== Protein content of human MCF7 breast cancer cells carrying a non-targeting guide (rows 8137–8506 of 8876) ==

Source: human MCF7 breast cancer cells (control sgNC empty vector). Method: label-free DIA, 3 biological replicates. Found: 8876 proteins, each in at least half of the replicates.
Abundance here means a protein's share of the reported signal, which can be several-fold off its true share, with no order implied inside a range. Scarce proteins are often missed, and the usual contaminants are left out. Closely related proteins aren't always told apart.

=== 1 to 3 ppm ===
A4GALT; ABCD4; ABLIM2; ACBD4; ACKR3; ACVR1B; ACYP2; ADAM22; ADAP1; ADCK2; ADGRF4; AGGF1; AJUBA; ALOXE3; ALPK1; ALS2CL; AMOTL1; ANKRD36C; ANKS6; AR; AREL1; ARHGEF4; ASAH2; ASB1; ATMIN; ATOSA; ATP8B2.
ATXN7L1; AZI2; B2M; cDNA FLJ32490 fis, clone SKNSH1000301, highly similar to Epidermal growth factor receptor kinasesubstrate 8-like protein 1 (B3KPZ3); cDNA FLJ58302, highly similar to Importin-4 (B4DXR7); BAIAP3; BBS1; BBS10; BCDIN3D; BGN; BICD1; BIN3; BTN3A3; C11orf52; C2CD3; C2orf15; CASKIN1; CBFA2T3; CCDC61; CCDC71; CCDC92; CDC20; CDCA7L; CDK20; CDKN3; CDR2L; CENPP.
CEP104; CEP128; CEP15; CEP164; CEP83; CFAP410; CFAP97; CILP2; CKAP2L; CLDN7; CNTROB; COQ4; CRACD; CRACDL; CRCP; CRIM1; CRY2; CTDSPL; CYB5R4; DCLRE1A; DEAF1; DGAT2; DGCR2; DGCR6; DHX58; DIPK1B; DKFZp686I05169.
DNAJC12; DPYSL3; DTNB; DYRK1B; E4F1; EFCAB7; EGR1; EIF2AK1; ELF2; ELFN2; EMB; ENOX2; ENPP5; ENTPD7; ESPN; EXO1; EXTL3; FAAP20; FAM110A; FAM171B; FAM221A; FAM53B; FANCF; FANCL; FBLN1; FBXL20; FHIP1A.
FOS; FOXC1; FZD2; FZD5; GALT; GARRE1; GNB4; GNG12; GNG7; GPAM; GPBP1L1; GPSM2; GSTP1; HDAC4; HERC6; HFE; HNRNPA1L2; IFIT2; IFNGR1; IGFBP4; IGSF9; IL13RA1; IRX5; ITPKA; JAK1; JOSD2; KAT5.
KDM4C; KIF3C; KLF4; KLF5; KLHL18; KLHL20; KLHL24; KLHL25; KLRG2; KMO; LAMB3; LDHB; LEKR1; LHX4; LIPT1; LRIG2; LRR1; LRRC24; LSM11; LTBP1; LTBP3; LURAP1L; MAFF; MAGEF1; MAP2K5; MAP3K21; MAP6D1.
MASP1; MAST1; MAST2; MAST4; MCM8; MED12L; MEGF8; METTL4; MEX3C; MEX3D; MFAP3; MGAT4A; MGLL; MIER2; MLLT11; MLLT6; MRPL30; MSRA; MT-CO3; MTRF1L; MYO10; MYO3A; NAT8L; NCOA1; NCOA7; NDEL1; NDFIP2.
NDOR1; NET1; NFATC4; NFE2L1; NHEJ1; NINJ1; NIPA2; NKD2; NLK; NLRC3; NOS3; NPDC1; NPHP3; NPHP4; NR1D2; OGFRL1; OR8S1; OSGIN1; PACC1; PALB2; PAQR7; PAX9; PCDHB6; PCLO; PGM5; PHETA2; PHF19.
PHF8; PIGL; PIM3; PIMREG; PKD2; PLEKHN1; PODXL2; PRKAA2; PRR5L; PSEN2; PSG9; PTPRU; cDNA FLJ20242 fis, clone COLF6369 (Q9NXI0); RABL2B; RAD51; RASA2; RASEF; RAVER2; RBAK; RBM23; RENBP; REV3L; REXO1; RGS3; RINL; RNF115; RNF146.
RNF187; RNF19A; RNF26; RNFT2; RTTN; RUNX2; SACS; SALL2; SAMD11; SARG; SCNN1A; SEL1L3; SELENON; SERGEF; SESN1; SETD9; SHF; SHPRH; SIK1; SIK2; SIVA1; SLC12A5; SLC16A6; SLC1A4; SLC23A2; SLC25A35; SLC25A39.
SLC29A2; SLC2A10; SLC35C1; SLC4A11; SLC66A2; SLC7A11; SLC9A7; SLF2; SMURF2; SNUPN; SNX16; SOX9; SP6; SPAG17; SPOPL; SPTBN4; SRRD; SS18L2; SSH1; ST3GAL5; STK35; SUFU; SYNE3; SZT2; TAF13; TATDN2; TBX3.
TCAIM; TEAD1; TEPSIN; TESK2; THBD; TIAM1; TLNRD1; TM2D1; TMEM150A; TMEM175; TMEM242; TNIP2; TNKS2; TNS3; TOPORS; TRAF6; TRIM39; TRIM62; TRIT1; TRPV4; TSPYL2; TTC12; TTC3; TTLL4; UBE2W; UBOX5; UBXN8.
UHMK1; UNC5C; USP21; USP37; USPL1; VLDLR; VSIG10L; WDR19; WDR25; WWC2; XIRP1; XPA; XRCC2; ZC3H10; ZCCHC3; ZDHHC17; ZDHHC9; ZFAT; ZFP36L1; ZNF133; ZNF165; ZNF174; ZNF184; ZNF273; ZNF337; ZNF394; ZNF398.
ZNF417; ZNF436; ZNF445; ZNF483; ZNF490; ZNF544; ZNF552; ZNF624; ZNF701; ZNF710/ZNF366; ZNF77; ZNF813; ZNF827; ZNF83; ZNF839; ZNF875; ZNG1F/ZNG1C/ZNG1E; ZSCAN31; ZUP1.